yjiM Putative dehydratase subunit YjiM in Escherichia coli [P39384]

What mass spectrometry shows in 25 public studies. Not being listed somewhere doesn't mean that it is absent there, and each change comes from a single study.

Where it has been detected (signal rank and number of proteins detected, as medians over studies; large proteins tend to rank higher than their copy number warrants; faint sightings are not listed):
- cultured cells (Escherichia coli with Piromyces finnis) | no. 660 of 1600 (1 study)
- biofilm | no. 1000 of 2400 (1 study)
- cultured cells | no. 1000 of 2000 (21 studies, middle half 810 to 1200)
- cultured cells (Escherichia coli with Eggerthella lenta) | no. 820 of 1300 (1 study)
- cultured cells (Escherichia coli with Escherichia phage hildybeyeler) | no. 1500 of 2400 (1 study)

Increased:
- TMN vs water control — biofilms of Escherichia coli strain Ec775 — 2.1× (n=4)
- nitroxoline-resistant mutant M7 vs wild type — Escherichia coli ATCC 25922 grown to early stationary phase in Mueller-Hinton broth — quantified only in resistant mutant M7 (n=4)
- cystobactamid-resistant mutant vs wild type — Escherichia coli clinical isolate 1 cultured to early stationary phase — 1.5× (n=4)
- tusA deletion vs wild type — Escherichia coli BW25113 cells grown anaerobically in LB with nitrate — 8.1× (n=3)
- mnmA deletion vs wild type — Escherichia coli BW25113 cells grown anaerobically in LB with nitrate — 7.1× (n=3)

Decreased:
- CP4-57 prophage deletion vs wild type, mid-log in LB — Escherichia coli BW25113 cultures — 1.6× (n=3)
- human serum vs RPMI medium, 2 h — Escherichia coli clinical strain B36 cells — 2.3× (n=6)
- fur deletion vs wild type, anaerobic growth — uropathogenic Escherichia coli CFT073 cells grown in MOPS glucose minimal medium — 4.4× (n=3)
- aerobic vs anaerobic growth, wild type — uropathogenic Escherichia coli CFT073 cells grown in MOPS glucose minimal medium — 42× (n=3)
- fur deletion vs wild type, anaerobic growth — Escherichia coli K-12 MG1655 cells grown in MOPS glucose minimal medium — 3.1× (n=3)
- aerobic vs anaerobic growth, wild type — Escherichia coli K-12 MG1655 cells grown in MOPS glucose minimal medium — 47× (n=3)
- 2,2'-dipyridyl (iron chelation) vs no chelator, in tusA deletion — Escherichia coli BW25113 cells grown anaerobically in LB with nitrate — quantified only in ΔtusA (n=3)
- tolC ybjP double deletion vs wild type, stationary phase — Escherichia coli BW25113 cells grown in Mueller Hinton broth, stationary phase — 2.8× (n=3)